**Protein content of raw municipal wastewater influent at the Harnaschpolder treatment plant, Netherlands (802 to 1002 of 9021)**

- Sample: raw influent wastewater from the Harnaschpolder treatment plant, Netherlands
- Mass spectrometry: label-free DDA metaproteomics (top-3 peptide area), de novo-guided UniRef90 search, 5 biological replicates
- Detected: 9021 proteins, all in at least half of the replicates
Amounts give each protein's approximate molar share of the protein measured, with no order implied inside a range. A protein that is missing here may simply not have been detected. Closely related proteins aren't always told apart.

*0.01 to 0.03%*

| Id | Protein name | Matched species |
| --- | --- | --- |
| A0A0U5MDE2 | Nitrite reductase |  |
| A0A1C5VBJ4 | Flagellin |  |
| A0A1L6K371 | 11S globulin | Juglans nigra |
| A0A1Q9JVL3 | PTS mannose family transporter subunit IID |  |
| A0A1Q9K0U1 | PTS mannose family transporter subunit IID |  |
| A0A255SYQ0 | RagB/SusD family nutrient uptake outer membrane protein |  |
| A0A2G6YEE7 | Cell surface protein |  |
| A0A2N6FEZ1 | Chaperonin GroEL |  |
| A0A2R9B6Q0 | Ig-like domain-containing protein | Pan paniscus |
| A0A357TPH7 | Large ribosomal subunit protein bL12 |  |
| A0A374TCM5 | PorT family protein |  |
| A0A3D2TPJ3 | Activase |  |
| A0A3D4D4J3 | ABC transporter substrate-binding protein |  |
| A0A3N9Z1Y0 | Porin |  |
| A0A3R6QQI3 | Argininosuccinate lyase |  |
| A0A425VZ53 | Ferrous iron transporter B |  |
| A0A452EV50 | Ig-like domain-containing protein | Capra hircus |
| A0A494T9Y7 | Acetate permease |  |
| A0A564SXX0 | C4-dicarboxylate-binding periplasmic protein |  |
| A0A6M6IIX9 | Porin |  |
| A0A6N9P5S9 | Cobalamin biosynthesis protein CobW |  |
| A0A8T8I8Q3 | DNA-directed RNA polymerase subunit beta |  |
| A0A954NUT0 | Peroxiredoxin |  |
| A0A954S4G7 | Peroxiredoxin |  |
| A0A975SCT4 | Large ribosomal subunit protein bL12 |  |
| A0A9D9YRZ6 | Urease subunit gamma |  |
| A0A9D9ZKM9 | OmpA family protein |  |
| A0A9E0DMZ2 | S-layer homology domain-containing protein |  |
| A0A9E0EJB0 | Transketolase |  |
| A0A9E0ENH1 | Large ribosomal subunit protein uL2 |  |
| A0A9E0K149 | Large ribosomal subunit protein bL12 |  |
| A0A9E1GHV6 | Uncharacterized protein |  |
| A0AA35H5S4 | Peptide methionine sulfoxide reductase MsrA |  |
| ackA | Acetate kinase | Faecalibacterium duncaniae |
| ackA | Acetate kinase | Segatella copri |
| actP | Cation acetate symporter | Aliarcobacter skirrowii |
| actP1 | Acetate permease | Aliarcobacter skirrowii |
| actP_2 | Cation/acetate symporter ActP | Aliarcobacter thereius |
| Alide2_1370 | Nitrous-oxide reductase | Alicycliphilus denitrificans |
| ANACAC_03620 | PTS system mannose/fructose/sorbose family IID component | Anaerostipes caccae |
| AS859_04865 | Lysine--tRNA ligase | Aliarcobacter cryaerophilus |
| atpC | ATP synthase epsilon chain | Aliarcobacter cryaerophilus |
| atpC | ATP synthase epsilon chain | Arcobacter cryaerophilus |
| atpD | ATP synthase subunit beta | Cloacibacterium normanense |
| atpF | ATP synthase F0 complex b subunit | Aliarcobacter cryaerophilus |
| B0174_07355 | malate dehydrogenase (quinone) | Arcobacter caeni |
| B4DV64 | cDNA FLJ61420 highly similar to Homo sapiens olfactomedin 4 (OLFM4) mRNA | Homo sapiens |
| BHF72_0505 | Superoxide dismutase | Cloacibacterium normanense |
| C3729_05300 | SusC/RagA family TonB-linked outer membrane protein | Cloacibacterium normanense |
| C3729_08530 | SusE outer membrane protein domain-containing protein | Cloacibacterium normanense |
| CEACAM1 | Cell adhesion molecule CEACAM1 | Homo sapiens |
| CHR60_02485 | DUF5105 domain-containing protein | Faecalibacterium prausnitzii |
| crh | Phosphocarrier protein HPr | Faecalibacterium prausnitzii |
| CRU90_06520 | Major outer membrane protein | Arcobacter cloacae |
| CRU90_07145 | OmpA-like domain-containing protein | Arcobacter cloacae |
| CRV07_15290 | Aldehyde dehydrogenase | Halarcobacter ebronensis |
| cspA_2 | Cold-shock protein | Clostridium folliculivorans |
| cspC_2 | Major cold shock protein | Streptococcus infantarius |
| cysK | Cysteine synthase | Ruminococcus albus |
| DW264_09090 | Flagellin | Roseburia intestinalis |
| ES754_06780 | Porin family protein | Psychrobacter frigidicola |
| etfA | Electron transfer flavoprotein large subunit | Agathobacter rectalis |
| F7D42_10770 | DUF5115 domain-containing protein | Segatella copri |
| F7D73_06155 | Aminopeptidase | Segatella copri |
| F7D97_03565 | Uncharacterized protein | Segatella copri |
| F7V4T2 | Small ribosomal subunit protein uS3 |  |
| G2HTJ7 | Co-chaperonin GroES |  |
| G2HZ02 | DNA gyrase subunit B |  |
| gcdC | Glutaconyl-CoA decarboxylase subunit gamma | Blautia luti |
| gdhA | Glutamate dehydrogenase | Lachnospira eligens |
| GM2A | Ganglioside GM2 activator | Homo sapiens |
| groL | Chaperonin GroEL | Faecalibacterium prausnitzii |
| GT728_06735 | Uncharacterized protein | Blautia wexlerae |
| H6UKV1 |  |  |
| hgdC | 2-hydroxyglutaryl-CoA dehydratase activator HgdC | Butyrivibrio proteoclasticus |
| HMPREF0016_02692 | Carbapenem susceptibility porin CarO | Acinetobacter johnsonii |
| HP | Haptoglobin | Homo sapiens |
| JC965_14535 | Porin | Aeromonas caviae |
| JEM65_15300 | Porin | Gelidibacter salicanalis |
| KPRP | Keratinocyte proline-rich protein | Homo sapiens |
| L1MP80 | Succinate dehydrogenase/fumarate reductase iron-sulfur subunit |  |
| LOC107473661 | Legumin type B | Arachis duranensis |
| lysS | Lysine--tRNA ligase | Aliarcobacter cibarius |
| M094_2771 | DUF4988 domain-containing protein | Bacteroides uniformis |
| mdh | Malate dehydrogenase | Aeromonas salmonicida |
| mqo | malate dehydrogenase (quinone) | Arcobacter acticola |
| msrA | Peptide methionine sulfoxide reductase MsrA | Escherichia coli |
| N5I07_02050 | Porin | Aeromonas caviae |
| OLFM4 | Olfactomedin-4 | Homo sapiens |
| P02789 | Ovotransferrin | Gallus gallus |
| P0DOX2 | Immunoglobulin alpha-2 heavy chain | Homo sapiens |
| P16850 | Alpha-amylase/trypsin inhibitor CM1 | Triticum aestivum |
| pal | Peptidoglycan-associated lipoprotein | Aeromonas cavernicola |
| pfp | Pyrophosphate--fructose 6-phosphate 1-phosphotransferase | Segatella copri |
| ppdK | Pyruvate phosphate dikinase | Faecalibacterium cf. |
| Q41676 | Legumin A | Vicia narbonensis |
| R6AJI7 | Elongation factor Tu |  |
| R7IU72 | 6 7-dimethyl-8-ribityllumazine synthase |  |
| R7JVJ7 | Solute-binding protein family 5 domain-containing protein |  |
| RNASE1 | Ribonuclease pancreatic | Homo sapiens |
| rplD | Large ribosomal subunit protein uL4 | Segatella copri |
| rplD | Large ribosomal subunit protein uL4 | Aliarcobacter cryaerophilus |
| rplI | Large ribosomal subunit protein bL9 | Comamonas denitrificans |
| rplJ | Large ribosomal subunit protein uL10 | Cloacibacterium normanense |
| rplL | Large ribosomal subunit protein bL12 | Brachymonas denitrificans |
| rplM | Large ribosomal subunit protein uL13 | Aeromonas hydrophila |
| rplW | Large ribosomal subunit protein uL23 | Acinetobacter gerneri |
| rplW | Large ribosomal subunit protein uL23 | Cloacibacterium normanense |
| rpoC | DNA-directed RNA polymerase beta' subunit | Aliarcobacter cryaerophilus |
| rpsD | Small ribosomal subunit protein uS4 | Permianibacter aggregans |
| rpsG | Small ribosomal subunit protein uS7 | Aquirhabdus parva |
| rpsJ | Small ribosomal subunit protein uS10 | Candidatus Symbiobacter mobilis CR |
| rpsJ | Small ribosomal subunit protein uS10 | Aeromonas salmonicida |
| rpsJ | Small ribosomal subunit protein uS10 | Tolumonas auensis |
| rpsJ | Small ribosomal subunit protein uS10 | Parabacteroides distasonis |
| rpsJ | Small ribosomal subunit protein uS10 | Bacteroides thetaiotaomicron |
| rpsK | Small ribosomal subunit protein uS11 | Verminephrobacter eiseniae |
| rpsK | Small ribosomal subunit protein uS11 | Paracidovorax citrulli |
| rpsM | Small ribosomal subunit protein uS13 | Chryseobacterium indologenes |
| rpsP | Small ribosomal subunit protein bS16 | Segatella copri |
| rpsS | Small ribosomal subunit protein uS19 | Arcobacter caeni |
| SAMN02910411_2750 | Raffinose/stachyose/melibiose transport system substrate-binding protein | Pseudobutyrivibrio ruminis |
| SAMN04489707_102426 | Outer membrane protein (Porin) | Paenacidovorax caeni |
| SAMN05660349_02345 | Por secretion system C-terminal sorting domain-containing protein | Parabacteroides chartae |
| sodB | Superoxide dismutase (Fe) | Aliarcobacter cryaerophilus |
| thlA | Acetyl-CoA acetyltransferase | Roseburia faecis |
| Tola_1278 | Cold-shock DNA-binding domain protein | Tolumonas auensis |
| TTN | Titin | Pongo abelii |
| TTN | Titin | Homo sapiens |
| TTR | Transthyretin | Coturnix japonica |
| TTR | Transthyretin | Gallus gallus |
| tuf | Elongation factor Tu | Fluviicoccus keumensis |
| UniRef100_UPI0004666FCE | Lpp/OprI family alanine-zipper lipoprotein |  |
| UniRef100_UPI0004DAFFC4 | porin |  |
| UniRef100_UPI00051BC82E | peptidoglycan-associated lipoprotein Pal |  |
| UniRef100_UPI00051C3719 | peptidoglycan-associated lipoprotein Pal |  |
| UniRef100_UPI000538A89A | porin |  |
| UniRef100_UPI0005A868F2 | peptidoglycan-associated lipoprotein Pal |  |
| UniRef100_UPI0007313D46 | peptidoglycan-associated lipoprotein Pal |  |
| UniRef100_UPI000B9B2ED5 | peptidoglycan-associated lipoprotein Pal |  |
| UniRef100_UPI000BFE18A1 | peptidoglycan-associated lipoprotein Pal |  |
| UniRef100_UPI000C88F0C7 | peptidoglycan-associated lipoprotein Pal |  |
| UniRef100_UPI000F896340 | malate dehydrogenase |  |
| UniRef100_UPI00112F0541 | nitrite reductase |  |
| UniRef100_UPI00131F568D | peptidoglycan-associated lipoprotein Pal |  |
| UniRef100_UPI0013AF057F | porin |  |
| UniRef100_UPI00191CEE7F | malate dehydrogenase |  |
| UniRef100_UPI00191DDC3F | malate dehydrogenase |  |
| UniRef100_UPI00191FBB58 | malate dehydrogenase |  |
| UniRef100_UPI0019331AB8 | malate dehydrogenase |  |
| UniRef100_UPI00196B8F32 | phosphopyruvate hydratase |  |
| UniRef100_UPI001AAF0C51 | malate dehydrogenase |  |
| UniRef100_UPI001B31EDB0 | malate dehydrogenase |  |
| UniRef100_UPI001B323C1A | malate dehydrogenase |  |
| UniRef100_UPI001C22E715 | malate dehydrogenase |  |
| UniRef100_UPI001C5D2AD6 | peptidoglycan-associated lipoprotein Pal |  |
| UniRef100_UPI001C75F23F | malate dehydrogenase |  |
| UniRef100_UPI001D060E91 | malate dehydrogenase |  |
| UniRef100_UPI001EF10978 | porin |  |
| UniRef100_UPI001F15B6E1 | malate dehydrogenase |  |
| UniRef100_UPI001F27607E | malate dehydrogenase |  |
| UniRef100_UPI00214EBB18 | malate dehydrogenase |  |
| UniRef100_UPI0021C74C6F | porin |  |
| UniRef100_UPI002442DF77 | peptidoglycan-associated lipoprotein Pal |  |
| UniRef100_UPI00293026D2 | alkyl hydroperoxide reductase subunit C |  |
| UniRef100_UPI0029D4678D | porin |  |
| UniRef100_UPI0029D630EE | malate dehydrogenase |  |
| UniRef100_UPI002B46F837 | porin |  |
| UniRef100_UPI002B474EA9 | porin |  |
| UniRef100_UPI002B475C66 | malate dehydrogenase |  |
| UniRef100_UPI002B48119E | porin |  |
| UniRef100_UPI002B48C38B | porin |  |
| UniRef100_UPI002B4A44BD | malate dehydrogenase |  |
| UniRef100_UPI0030077F94 | malate dehydrogenase |  |
| UniRef100_UPI0030143203 | porin |  |
| UniRef90_UPI0000551BAE | Carboxypeptidase B |  |
| UniRef90_UPI000B34E2E1 | peptidoglycan-associated lipoprotein Pal |  |
| UniRef90_UPI000D3D4AE4 | DUF5801 repeats-in-toxin domain-containing protein |  |
| UniRef90_UPI000E490ED0 | hypothetical protein |  |
| UniRef90_UPI000E903DA3 | DUF5115 domain-containing protein |  |
| UniRef90_UPI0010671A10 | Titin Titin Titin |  |
| UniRef90_UPI001917DBAE | transferrin-binding protein-like solute binding protein |  |
| UniRef90_UPI001C2EB55D | titin isoform X2 |  |
| UniRef90_UPI001C4CAC9A | YadA-like family protein |  |
| UniRef90_UPI002091C986 | peptide-methionine (S)-S-oxide reductase MsrA |  |
| UniRef90_UPI0021B63EA2 | cation acetate symporter |  |
| UniRef90_UPI0021CCD940 | heat resistance protein YfdX2 |  |
| UniRef90_UPI0025E51BCB | ABC transporter substrate-binding protein |  |
| UniRef90_UPI002619E325 | phosphoenolpyruvate carboxykinase (ATP) |  |
| UniRef90_UPI002621E84B | DUF5115 domain-containing protein |  |
| UniRef90_UPI002625E1EA | outer membrane protein OmpA |  |
| UniRef90_UPI0026703D57 | EF-Tu/IF-2/RF-3 family GTPase |  |
| UniRef90_UPI0026EB2DDD | flagellin |  |
| UniRef90_UPI0027311FDC | alkyl hydroperoxide reductase subunit C |  |
| UniRef90_UPI00273B9E06 | porin family protein |  |
| UniRef90_UPI00273C778C | DUF4377 domain-containing protein |  |
| UniRef90_UPI002FF2CE33 | DUF5115 domain-containing protein |  |
| UniRef90_UPI002FF30B5A | DUF5115 domain-containing protein |  |
| UniRef90_UPI00307C51CB | cellulose-binding protein CttA-related protein |  |
| uxaC | Uronate isomerase | Segatella copri |
| VNN1 | Pantetheinase | Homo sapiens |